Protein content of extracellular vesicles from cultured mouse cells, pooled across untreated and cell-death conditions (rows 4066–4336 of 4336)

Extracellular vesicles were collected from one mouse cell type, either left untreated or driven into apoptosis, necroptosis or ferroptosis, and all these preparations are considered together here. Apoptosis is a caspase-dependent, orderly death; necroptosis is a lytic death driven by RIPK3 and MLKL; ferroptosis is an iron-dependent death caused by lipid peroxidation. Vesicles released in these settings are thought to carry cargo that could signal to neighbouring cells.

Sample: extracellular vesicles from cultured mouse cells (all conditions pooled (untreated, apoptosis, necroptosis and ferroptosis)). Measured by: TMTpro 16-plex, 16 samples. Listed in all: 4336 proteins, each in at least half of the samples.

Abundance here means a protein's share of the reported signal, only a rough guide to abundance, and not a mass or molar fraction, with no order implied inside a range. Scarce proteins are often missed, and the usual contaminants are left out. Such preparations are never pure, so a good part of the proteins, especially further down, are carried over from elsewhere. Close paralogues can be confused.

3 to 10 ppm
Lysosomal cobalamin transporter ABCD4 (Abcd4) [O89016]: annotated in: endoplasmic reticulum and lysosome; Protein ABHD13 (Abhd13) [Q80UX8]: annotated in: membrane; 1-acylglycerol-3-phosphate O-acyltransferase ABHD5 (Abhd5) [Q9DBL9]: annotated in: cytoplasm and lipid droplet; Short/branched chain specific acyl-CoA dehydrogenase, mitochondrial (Acadsb) [Q9DBL1]: annotated in: mitochondrion; Arf-GAP with coiled-coil, ANK repeat and PH domain-containing protein (Acap3) [Q6NXL5]; Adenylate cyclase type 7 (Adcy7) [P51829]: annotated in: membrane; Ankyrin repeat and SAM domain-containing protein 1A (Anks1a) [P59672]: annotated in: cytoplasm and cell projection; Aminopeptidase N (Anpep) [P97449]: annotated in: cell membrane; Rho guanine nucleotide exchange factor 39 (Arhgef39) [Q66JY6]: annotated in: cell membrane; Splicing regulator ARVCF (Arvcf) [P98203]: annotated in: cell junction and adherens junction; Argininosuccinate lyase (Asl) [Q91YI0]; Single-strand DNA endonuclease ASTE1 (Aste1) [Q8BIR2]; Cyclic AMP-dependent transcription factor ATF-7 (Atf7) [Q8R0S1]: annotated in: nucleus and nucleoplasm; Autophagy-related protein 16-1 (Atg16l1) [Q8C0J2]: annotated in: cytoplasm and preautophagosomal structure membrane; Expressed sequence AU018091 (AU018091) [E9PWS4]; Bromodomain-containing protein 9 (Brd9) [Q3UQU0]: annotated in: nucleus; Tumor necrosis factor receptor superfamily member 5 (Cd40) [P27512]: annotated in: cell membrane and secreted; Cdc42 effector protein 1 (Cdc42ep1) [Q91W92]: annotated in: endomembrane system and cytoplasm.
Borealin (Cdca8) [Q8BHX3]: annotated in: nucleus and nucleolus; Cyclin-dependent kinase 4 inhibitor C (Cdkn2c) [Q60772]; Cilia- and flagella-associated protein 36 (Cfap36) [Q8C6E0]: annotated in: nucleus and cytoplasm; Chromodomain-helicase-DNA-binding protein 8 (Chd8/Chd7) [Q09XV5]: annotated in: nucleus; ATP-dependent Clp protease proteolytic subunit, mitochondrial (Clpp) [O88696]: annotated in: mitochondrion; CCR4-NOT transcription complex subunit 8 (Cnot8) [Q9D8X5]: annotated in: cytoplasm and nucleus; Bifunctional coenzyme A synthase (Coasy) [Q9DBL7]: annotated in: cytoplasm and mitochondrion; COMM domain-containing protein 6 (Commd6) [Q3V4B5]: annotated in: nucleus and cytoplasm; Cleavage and polyadenylation specificity factor subunit 2 (Cpsf2) [O35218]: annotated in: nucleus; CBP80/20-dependent translation initiation factor (Ctif) [Q6PEE2]: annotated in: cytoplasm and perinuclear region; Spliceosome-associated protein CWC15 homolog (Cwc15) [Q9JHS9]: annotated in: nucleus; Disabled homolog 2-interacting protein (Dab2ip) [Q3UHC7]: annotated in: cytoplasm and cell membrane; ATP-dependent DNA helicase DDX31 (Ddx31) [Q6NZQ2]: annotated in: nucleus and nucleolus; DnaJ homolog subfamily B member 11 (Dnajb11) [Q99KV1]: annotated in: endoplasmic reticulum; 2-(3-amino-3-carboxypropyl)histidine synthase subunit 1 (Dph1) [Q5NCQ5]: annotated in: nucleus and cytoplasm; Dolichol-phosphate mannosyltransferase subunit 1 (Dpm1) [O70152]: annotated in: endoplasmic reticulum; E3 ubiquitin-protein ligase DTX3L (Dtx3l) [Q3UIR3]: annotated in: cytoplasm and nucleus; Protein ecdysoneless homolog (Ecd) [Q9CS74]: annotated in: cytoplasm and nucleus.
E1A-binding protein p400 (Ep400) [Q8CHI8]: annotated in: nucleus; Glycosaminoglycan xylosylkinase (Fam20b) [Q8VCS3]: annotated in: Golgi; F-box/LRR-repeat protein 15 (Fbxl15) [Q91W61]: annotated in: cytoplasm; L-fucose kinase (Fcsk) [Q7TMC8]; GA-binding protein subunit beta-2 (Gabpb2) [P81069]: annotated in: nucleus; Glutamate--cysteine ligase catalytic subunit (Gclc) [P97494]; Gem-associated protein 7 (Gemin7) [Q9CWY4]: annotated in: nucleus and nucleoplasm; Glutathione hydrolase 5 proenzyme (Ggt5) [Q9Z2A9]: annotated in: membrane; DNA replication complex GINS protein SLD5 (Gins4) [Q99LZ3]: annotated in: nucleus and chromosome; Cytokine-like nuclear factor N-PAC (Glyr1) [Q922P9]: annotated in: nucleus and chromosome; Guanine nucleotide-binding protein G(I)/G(S)/G(O) subunit gamma-T2 (Gngt2) [Q61017]: annotated in: cell membrane; Guanine nucleotide-binding protein-like 3-like protein (Gnl3l) [Q6PGG6]: annotated in: nucleus and nucleolus; G patch domain-containing protein 11 (Gpatch11) [Q3UFS4]: annotated in: chromosome and centromere; G-protein-signaling modulator 2 (Gpsm2) [Q8VDU0]: annotated in: cytoplasm and cell cortex; General transcription factor IIIC, polypeptide 3 (Gtf3c3) [Q3TMP1]; GTP-binding protein 10 (Gtpbp10) [Q8K013]: annotated in: nucleus and nucleolus; GTP-binding protein 8 (Gtpbp8) [Q9CY28]; Hyaluronan and proteoglycan link protein 4 (Hapln4) [Q80WM4]: annotated in: secreted and extracellular space.
HCLS1-associated protein X-1 (Hax1) [O35387]: annotated in: mitochondrion and endoplasmic reticulum; HECT domain E3 ubiquitin protein ligase 4 (Hectd4) [E9Q2E4]; Helicase-like transcription factor (Hltf) [Q6PCN7]: annotated in: cytoplasm and nucleus; GTP-binding protein (Ifi47) [Q61635]; Interferon-related developmental regulator 2 (Ifrd2) [Q9D8U0]; Intraflagellar transport protein 56 (Ift56) [Q8BS45]: annotated in: cell projection and cilium; Type II inositol 1,4,5-trisphosphate 5-phosphatase (Inpp5b) [Q8K337]: annotated in: cytoplasm and cytosol; IQ domain-containing protein E (Iqce) [Q6PCQ0]: annotated in: cell projection and cilium membrane; IQ motif and SEC7 domain-containing protein 1 (Iqsec1) [Q8R0S2]: annotated in: cytoplasm and nucleus; Kelch repeat and BTB domain-containing protein 2 (Kbtbd2) [G3X9X1]; Lysine-specific histone demethylase 1B (Kdm1b) [Q8CIG3]: annotated in: nucleus and chromosome; Kynurenine--oxoglutarate transaminase 3 (Kyat3) [Q71RI9]; Leukocyte receptor cluster member 8 homolog (Leng8) [Q8CBY3]; Transforming growth factor beta activator LRRC32 (Lrrc32) [G3XA59]: annotated in: cell membrane and cell surface; MAGE family member B2 (Mageb2) [A2AHM0]; Alpha-mannosidase 2C1 (Man2c1) [Q91W89]: annotated in: cytoplasm; Mitogen-activated protein kinase kinase kinase kinase 3 (Map4k3) [Q99JP0]; Methyl-CpG-binding domain protein 2 (Mbd2) [Q9Z2E1]: annotated in: nucleus and chromosome.
Mediator of RNA polymerase II transcription subunit 12 (Med12) [A2AGH6]: annotated in: nucleus; Mediator of RNA polymerase II transcription subunit 15 (Med15) [Q924H2]: annotated in: cytoplasm and nucleus; Hepatocyte growth factor receptor (Met) [P16056]: annotated in: membrane; Lysosomal dipeptide transporter MFSD1 (Mfsd1) [Q9DC37]: annotated in: lysosome; Protein MMS22-like (Mms22l) [B1AUR6]: annotated in: nucleus and chromosome; Large ribosomal subunit protein uL11m (Mrpl11) [Q9CQF0]: annotated in: mitochondrion; Peptide chain release factor 1-like, mitochondrial (Mtrf1l) [Q8BJU9]: annotated in: mitochondrion; Nibrin (Nbn) [Q9R207]: annotated in: nucleus and chromosome; Nuclear receptor corepressor 1 (Ncor1) [Q60974]: annotated in: nucleus; Nuclear distribution protein nudE homolog 1 (Nde1/Ndel1) [Q9CZA6]: annotated in: cytoplasm and cytoskeleton; NADH dehydrogenase [ubiquinone] 1 alpha subcomplex subunit 13 (Ndufa13) [Q9ERS2]: annotated in: mitochondrion and nucleus; Serine/threonine-protein kinase Nek1 (Nek1) [P51954]: annotated in: nucleus and cytoplasm; Nucleolus and neural progenitor protein (Nepro) [Q8R2U2]: annotated in: nucleus and nucleolus; NHL repeat-containing protein 3 (Nhlrc3) [Q8CCH2]; Nucleolar complex protein 3 homolog (Noc3l) [Q8VI84]: annotated in: nucleus and nucleolus; Nocturnin (Noct) [O35710]: annotated in: cytoplasm and nucleus; U3 small nucleolar RNA-associated protein NOL7 (Nol7) [Q9D7Z3]: annotated in: nucleus and nucleolus; BOS complex subunit NOMO1 (Nomo1) [Q6GQT9]: annotated in: endoplasmic reticulum.
Nuclear receptor 2C2-associated protein (Nr2c2ap) [Q3TV70]: annotated in: nucleus; Histone-lysine N-methyltransferase NSD3 (Nsd3) [Q6P2L6]: annotated in: nucleus and chromosome; Non-structural maintenance of chromosomes element 3 homolog (Nsmce3) [Q9CPR8]: annotated in: cytoplasm and nucleus; 8-oxo-dGDP phosphatase NUDT18 (Nudt18) [Q3U2V3]; Nucleolar and spindle-associated protein 1 (Nusap1) [Q9ERH4]: annotated in: cytoplasm and nucleus; 2-oxoglutarate dehydrogenase complex component E1 (Ogdh) [Q60597]: annotated in: mitochondrion and nucleus; Oxysterol-binding protein-related protein 10 (Osbpl10) [S4R1M9]: annotated in: cytoplasm and cytoskeleton; Oxysterol-binding protein-related protein 2 (Osbpl2) [Q8BX94]: annotated in: cytoplasm and cytosol; P2X purinoceptor 5 (P2rx5) [Q91VE2]: annotated in: cell membrane; PAN2-PAN3 deadenylation complex catalytic subunit Pan2 (Pan2) [Q8BGF7]: annotated in: cytoplasm and p-body; PAN2-PAN3 deadenylation complex subunit Pan3 (Pan3) [Q640Q5]: annotated in: cytoplasm and p-body; Protein mono-ADP-ribosyltransferase PARP14 (Parp14) [Q2EMV9]: annotated in: nucleus and cytoplasm; Prenylcysteine oxidase 1-like (Pcyox1l) [Q8C7K6]: annotated in: secreted; Phosducin-like protein (Pdcl) [Q9DBX2]: annotated in: cell projection and cilium; 2',5'-phosphodiesterase 12 (Pde12) [Q3TIU4]: annotated in: mitochondrion; Platelet-derived growth factor subunit A (Pdgfa) [P20033]: annotated in: secreted; Proline-, glutamic acid- and leucine-rich protein 1 (Pelp1) [Q9DBD5]: annotated in: nucleus and nucleolus; Geranylgeranyl transferase type-1 subunit beta (Pggt1b) [Q8BUY9].
PHD finger protein 3 (Phf3) [B2RQG2]; Histone lysine demethylase PHF8 (Phf8) [Q80TJ7]: annotated in: nucleus and nucleolus; Phosphatidylinositol 4-kinase beta (Pi4kb) [Q8BKC8]: annotated in: endomembrane system and mitochondrion; Phosphatidylinositol 4,5-bisphosphate 3-kinase catalytic subunit alpha isoform (Pik3ca) [P42337]; Pirin (Pir) [Q9D711]: annotated in: nucleus and cytoplasm; Plakophilin-2 (Pkp2) [Q9CQ73]: annotated in: nucleus and cell junction; DNA-directed RNA polymerase II subunit RPB9 (Polr2i) [P60898]: annotated in: nucleus and nucleolus; Serum paraoxonase/lactonase 3 (Pon3) [Q62087]: annotated in: secreted and extracellular space; Major prion protein (Prnp) [P04925]: annotated in: cell membrane and Golgi; Receptor-type tyrosine-protein phosphatase epsilon (Ptpre) [P49446]: annotated in: cell membrane and cytoplasm; Pyrroline-5-carboxylate reductase 2 (Pycr2/Pycr1) [Q922Q4]: annotated in: cytoplasm and mitochondrion; Partner of Y14 and mago (Pym1) [Q8CHP5]: annotated in: cytoplasm and nucleus; RB1-inducible coiled-coil protein 1 (Rb1cc1) [Q9ESK9]: annotated in: nucleus and cytoplasm; ATP-dependent DNA helicase Q1 (Recql) [Q9Z129]: annotated in: nucleus; MHC class II regulatory factor RFX1 (Rfx1) [P48377]: annotated in: nucleus; Rhomboid-related protein 2 (Rhbdl2) [A2AGA4]: annotated in: cell membrane; Rho-related BTB domain-containing protein 3 (Rhobtb3) [Q9CTN4]: annotated in: Golgi; Rho-related GTP-binding protein RhoE (Rnd3) [P61588]: annotated in: Golgi.
E3 ubiquitin-protein ligase RNF14 (Rnf14) [Q9JI90]: annotated in: cytoplasm and nucleus; E3 ubiquitin-protein ligase RNFT1 (Rnft1) [Q9DCN7]: annotated in: early endosome membrane; RNA polymerase II-associated protein 1 (Rpap1) [Q80TE0]: annotated in: nucleus; SAM and SH3 domain-containing protein 1 (Sash1) [P59808]: annotated in: cytoplasm; Protein strawberry notch homolog 1 (Sbno1) [Q689Z5]: annotated in: nucleus; Splicing factor, arginine/serine-rich 19 (Scaf1) [Q5U4C3]: annotated in: nucleus; Epimerase family protein SDR39U1 (Sdr39u1) [Q5M8N4]; Protein transport protein Sec61 subunit beta (Sec61b) [Q9CQS8]: annotated in: endoplasmic reticulum; Selenocysteine insertion sequence-binding protein 2 (Secisbp2) [Q3U1C4]: annotated in: cytoplasm and nucleus; Sentrin-specific protease 3 (Senp3) [Q9EP97]: annotated in: nucleus and nucleolus; R86 (Serpinb9b) [Q9DAV6]; SH2 domain-containing protein 3C (Sh2d3c) [Q9QZS8]: annotated in: cytoplasm and cell membrane; Long-chain fatty acid transport protein 3 (Slc27a3) [O88561]: annotated in: mitochondrion; Solute carrier family 35 member E1 (Slc35e1) [Q8CD26]: annotated in: membrane; Glucose-6-phosphate exchanger SLC37A2 (Slc37a2) [Q9WU81]: annotated in: endoplasmic reticulum; Structural maintenance of chromosomes protein 6 (Smc6) [Q924W5]: annotated in: nucleus and chromosome; Nonsense-mediated mRNA decay factor SMG5 (Smg5) [Q6ZPY2]: annotated in: cytoplasm and nucleus; U1 small nuclear ribonucleoprotein C (Snrpc) [Q62241]: annotated in: nucleus.
Snf2-related CREBBP activator protein (Srcap) [A0A087WQ44]; Alpha-N-acetyl-neuraminyl-2,3-beta-galactosyl-1,3-N-acetyl-galactosaminide alpha-2,6-sialyltransferase (St6galnac4) [Q9R2B6]: annotated in: Golgi; Stomatin-like protein 1 (Stoml1) [Q8CI66]: annotated in: membrane and cytoplasmic vesicle; Threonine--tRNA ligase, mitochondrial (Tars2) [Q3UQ84]: annotated in: mitochondrion; TBC1 domain family member 2B (Tbc1d2b) [Q3U0J8]: annotated in: early endosome; TBC domain-containing protein kinase-like protein (Tbck) [Q8BM85]: annotated in: cytoplasm and cytoskeleton; TRPM8 channel-associated factor 1 (Tcaf1) [Q8BNE1]: annotated in: cell membrane; THO complex subunit 6 homolog (Thoc6) [Q5U4D9]: annotated in: nucleus; Fructose-2,6-bisphosphatase TIGAR (Tigar) [Q8BZA9]: annotated in: cytoplasm and nucleus; Mitochondrial import inner membrane translocase subunit TIM44 (Timm44) [O35857]: annotated in: mitochondrion; Talin rod domain-containing protein 1 (Tlnrd1) [Q9ERE8]; Transmembrane protein 43 (Tmem43) [Q9DBS1]: annotated in: endoplasmic reticulum and nucleus; Transmembrane protein 94 (Tmem94) [Q7TSH8]: annotated in: endoplasmic reticulum; Trimethyllysine dioxygenase, mitochondrial (Tmlhe) [Q91ZE0]: annotated in: mitochondrion; BTB/POZ domain-containing adapter for CUL3-mediated RhoA degradation protein 2 (Tnfaip1) [O70479]: annotated in: cytoplasm and nucleus; Apoptosis-stimulating of p53 protein 2 (Tp53bp2) [Q8CG79]: annotated in: cytoplasm and perinuclear region; TNF receptor-associated factor 2 (Traf2) [P39429]: annotated in: cytoplasm; E3 ubiquitin ligase TRAF3IP2 (Traf3ip2) [Q8N7N6].
Heat shock protein 75 kDa, mitochondrial (Trap1) [Q9CQN1]: annotated in: mitochondrion; Short transient receptor potential channel 4-associated protein (Trpc4ap) [Q9JLV2]: annotated in: cytoplasm and perinuclear region; Ubiquitin-conjugating enzyme E2 G1 (Ube2g1) [P62254]; Ubiquitin-protein ligase E3B (Ube3b) [Q9ES34]: annotated in: postsynaptic density; Ubiquilin-4 (Ubqln4) [Q99NB8]: annotated in: nucleus and cytoplasm; Ubiquitin carboxyl-terminal hydrolase 34 (Usp34) [Q6ZQ93]; Probable U3 small nucleolar RNA-associated protein 11 (Utp11) [Q9CZJ1]: annotated in: nucleus and nucleolus; Something about silencing protein 10 (Utp3) [Q9JI13]: annotated in: nucleus and nucleolus; Non-selective voltage-gated ion channel VDAC3 (Vdac3) [Q60931]: annotated in: mitochondrion and membrane; Ribosome biogenesis protein WDR12 (Wdr12) [Q9JJA4]: annotated in: nucleus and nucleolus; WD repeat-containing protein 19 (Wdr19) [Q3UGF1]: annotated in: cell projection and cilium; WD repeat-containing protein 74 (Wdr74) [Q8VCG3]: annotated in: nucleus and nucleolus; WD repeat-containing protein 90 (Wdr90) [Q6ZPG2]: annotated in: cytoplasm and cytoskeleton; WD repeat-containing protein WRAP73 (Wrap73) [Q9JM98]: annotated in: cytoplasm and cytoskeleton; Xyloside xylosyltransferase 1 (Xxylt1) [Q3U4G3]: annotated in: endoplasmic reticulum; Xylulose kinase (Xylb) [Q3TNA1]; Xylosyltransferase 1 (Xylt1) [Q811B1]: annotated in: Golgi; Zinc finger CCCH domain-containing protein 8 (Zc3h8) [Q9JJ48]: annotated in: nucleus.
Zinc finger protein 280C (Znf280c) [Q6P3Y5]: annotated in: nucleus.

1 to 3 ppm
N-acyl-aromatic-L-amino acid amidohydrolase (carboxylate-forming) (Acy3) [Q91XE4]: annotated in: apical cell membrane and cytoplasm; A-kinase anchor protein 13 (Akap13) [E9Q394]: annotated in: cytoplasm and cytosol; Anoctamin-10 (Ano10) [Q8BH79]: annotated in: cell membrane; AT-rich interactive domain-containing protein 1A (Arid1a) [A2BH40]: annotated in: nucleus; Asparagine synthetase domain-containing protein 1 (Asnsd1) [Q8BFS9]; Aspartyl/asparaginyl beta-hydroxylase (Asph) [Q8BSY0]: annotated in: endoplasmic reticulum and sarcoplasmic reticulum membrane; ATPase family, AAA domain containing 2B (Atad2b) [E9Q166]; Beta-1,4-glucuronyltransferase 1 (B4gat1) [Q8BWP8]: annotated in: Golgi; Calmodulin-regulated spectrin-associated protein 1 (Camsap1) [A2AHC3]: annotated in: cytoplasm and cytoskeleton; Codanin-1 (Cdan1) [Q8CC12]: annotated in: cytoplasm and nucleus; Cytoglobin (Cygb) [Q9CX80]: annotated in: cytoplasm and nucleus; DALR anticodon-binding domain-containing protein 3 (Dalrd3) [Q6PJN8]; Dynamin-binding protein (Dnmbp) [Q6TXD4]: annotated in: cytoplasm and Golgi; 5-hydroxymethyl-dUMP N-hydrolase (Dnph1) [Q80VJ3]: annotated in: cytoplasm and nucleus; Protein DOP1A (Dop1a) [Q8BL99]: annotated in: Golgi; Erythroid differentiation-related factor 1 (Edrf1) [Q6GQV7]: annotated in: nucleus; Engulfment and cell motility protein 1 (Elmo1) [Q8BPU7]: annotated in: cytoplasm and cell membrane; Bifunctional epoxide hydrolase 2 (Ephx2) [P34914]: annotated in: cytoplasm and peroxisome; Persulfide dioxygenase ETHE1, mitochondrial (Ethe1) [Q9DCM0]: annotated in: cytoplasm and nucleus.
Exostosin-like 3 (Extl3) [Q9WVL6]: annotated in: endoplasmic reticulum and Golgi; Fibronectin type-III domain-containing protein 3A (Fndc3a) [Q8BX90]: annotated in: Golgi; 2-amino-3-ketobutyrate coenzyme A ligase, mitochondrial (Gcat) [O88986]: annotated in: mitochondrion and nucleus; Intraflagellar transport protein 172 homolog (Ift172) [Q6VH22]: annotated in: cell projection and cilium; Interferon regulatory factor 2-binding protein 2 (Irf2bp2) [E9Q1P8]: annotated in: cytoplasm and nucleus; Leptin receptor gene-related protein (Leprot) [O89013]: annotated in: Golgi and endosome membrane; Phosphatidate phosphatase LPIN3 (Lpin3) [Q99PI4]: annotated in: nucleus; Latent-transforming growth factor beta-binding protein 4 (Ltbp4) [Q8K4G1]: annotated in: secreted and extracellular space; Lymphocyte antigen 75 (Ly75) [Q60767]: annotated in: membrane; Tyrosine-protein kinase Mer (Mertk) [Q60805]: annotated in: cell membrane; E3 ubiquitin-protein ligase MIB2 (Mib2) [Q8R516]: annotated in: cytoplasm and endosome; Microtubule cross-linking factor 1 (Mtcl1) [Q3UHU5]: annotated in: lateral cell membrane and apical cell membrane; Methionine synthase (Mtr) [A6H5Y3]: annotated in: cytoplasm; Myosin light chain kinase, smooth muscle (Mylk) [Q6PDN3]: annotated in: cytoplasm and cell projection; NGFI-A-binding protein 2 (Nab2) [Q61127]: annotated in: nucleus; Nuclear autoantigenic sperm protein (Nasp) [Q99MD9]: annotated in: cytoplasm and nucleus; Neuron navigator 1 (Nav1) [Q8CH77]: annotated in: cytoplasm and cytoskeleton; Tudor-interacting repair regulator protein (Nudt16l1) [Q8VHN8]: annotated in: nucleus; PMS1 homolog 1, mismatch repair system component (Pms1) [Q8K119].
DNA polymerase alpha subunit B (Pola2) [P33611]: annotated in: nucleus; DNA-directed RNA polymerase II subunit GRINL1A (Polr2m) [Q6P6I6]: annotated in: nucleus; Protection of telomeres protein 1 (Pot1) [Q91WC1]: annotated in: nucleus and chromosome; Serine/threonine-protein phosphatase 2A regulatory subunit B'' subunit delta (Ppp2r3d) [Q9Z176]; Protein arginine N-methyltransferase 9 (Prmt9) [Q3U3W5]: annotated in: cytoplasm; Pseudouridylate synthase PUS7L (Pus7l) [Q8CE46]; Retinoblastoma-like protein 1 (Rbl1) [Q64701]: annotated in: nucleus; Rabenosyn-5 (Rbsn) [Q80Y56]: annotated in: cell membrane and early endosome membrane; mRNA-capping enzyme (Rngtt) [O55236]: annotated in: nucleus; Probable ribosome biogenesis protein RLP24 (Rsl24d1) [Q99L28]: annotated in: nucleus and nucleolus; Protein SAAL1 (Saal1) [Q9D2C2]: annotated in: nucleus; Splicing factor, suppressor of white-apricot homolog (Sfswap) [Q3USH5]: annotated in: nucleus; SKA complex subunit 1 (Ska1) [Q9CPV1]: annotated in: cytoplasm and cytoskeleton; SKA complex subunit 3 (Ska3) [Q8C263]: annotated in: cytoplasm and cytoskeleton; Mitochondrial glutathione transporter SLC25A40 (Slc25a40) [Q8BGP6]: annotated in: mitochondrion; Acetyl-coenzyme A transporter 1 (Slc33a1) [Q99J27]: annotated in: endoplasmic reticulum; SWI/SNF-related matrix-associated actin-dependent regulator of chromatin subfamily A containing DEAD/H box 1 (Smarcad1) [Q04692]: annotated in: nucleus and chromosome; Telomerase-binding protein EST1A (Smg6) [P61406]: annotated in: nucleus and nucleolus; Nonsense-mediated mRNA decay factor SMG9 (Smg9) [Q9DB90].
Sorbitol dehydrogenase (Sord) [Q64442]: annotated in: mitochondrion and cell projection; SLIT-ROBO Rho GTPase-activating protein 3 (Srgap3) [Q812A2]; Serine/threonine-protein kinase 11-interacting protein (Stk11ip) [Q3TAA7]: annotated in: cytoplasm; Transforming acidic coiled-coil-containing protein 2 (Tacc2) [Q9JJG0]: annotated in: cytoplasm and nucleus; TBC1 domain family member 25 (Tbc1d25) [A1A5B6]: annotated in: cytoplasm and cytoplasmic vesicle; Telomeric repeat-binding factor 2 (Terf2) [O35144]: annotated in: nucleus and chromosome; Mitochondrial import inner membrane translocase subunit Tim8 A (Timm8a1/Timm8a2) [Q9WVA2]: annotated in: mitochondrion; Gamma-tubulin complex component 5 (Tubgcp5) [Q8BKN5]: annotated in: cytoplasm and cytoskeleton; Tyrosine-protein kinase receptor TYRO3 (Tyro3) [P55144]: annotated in: cell membrane; NEDD8-conjugating enzyme UBE2F (Ube2f/Ube2fb) [Q9CY34]; Up-regulator of cell proliferation (Urgcp) [Q5NCI0]: annotated in: cytoplasm and nucleus; Winged helix repair factor 1 (Whr1) [Q9JHN8]: annotated in: nucleus; Protein YIPF6 (Yipf6) [Q8BR70]: annotated in: Golgi; Palmitoyltransferase ZDHHC2 (Zdhhc2) [P59267]: annotated in: postsynaptic density and postsynaptic recycling endosome membrane; Palmitoyltransferase ZDHHC9 (Zdhhc9) [P59268]: annotated in: endoplasmic reticulum and Golgi.

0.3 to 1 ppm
ATP-binding cassette sub-family A member 2 (Abca2) [P41234]: annotated in: endosome membrane and lysosome; A-kinase anchor protein 12 (Akap12) [Q9WTQ5]: annotated in: cytoplasm and cytoskeleton; Coiled-coil and C2 domain-containing protein 2A (Cc2d2a) [Q8CFW7]: annotated in: cytoplasm and cytoskeleton; Chromodomain helicase DNA binding protein 3 (Chd3) [B1AR17]; Rab proteins geranylgeranyltransferase component A 2 (Chml) [Q9QZD5]: annotated in: cytoplasm and cytosol; Charged multivesicular body protein 7 (Chmp7) [Q8R1T1]: annotated in: cytoplasm and nucleus; Probable ATP-dependent RNA helicase DHX34 (Dhx34) [Q9DBV3]; FHF complex subunit HOOK-interacting protein 1B (Fhip1b) [Q3U2I3]; Helicase POLQ-like (Helq) [Q2VPA6]: annotated in: nucleus and chromosome; Mitogen-activated protein kinase kinase kinase 20 (Map3k20) [Q9ESL4]: annotated in: cytoplasm and nucleus; Probable aminopeptidase NPEPL1 (Npepl1) [Q6NSR8]; Nuclear envelope pore membrane protein POM 121 (Pom121) [Q8K3Z9]: annotated in: nucleus and nuclear pore complex; Protein tyrosine phosphatase type IVA 3 (Ptp4a3) [Q9D658]: annotated in: cell membrane and early endosome; Rab GTPase-binding effector protein 2 (Rabep2) [Q91WG2]: annotated in: cytoplasm and early endosome; Protein-lysine N-trimethyltransferase SMYD5 (Smyd5) [Q3TYX3]: annotated in: cytoplasm; Sperm-associated antigen 7 (Spag7) [Q7TNE3]: annotated in: nucleus.

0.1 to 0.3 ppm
Translation initiation factor eIF2 assembly protein (Cdc123) [Q8CII2]: annotated in: cytoplasm; Induced myeloid leukemia cell differentiation protein Mcl-1 homolog (Mcl1) [P97287]: annotated in: membrane and cytoplasm.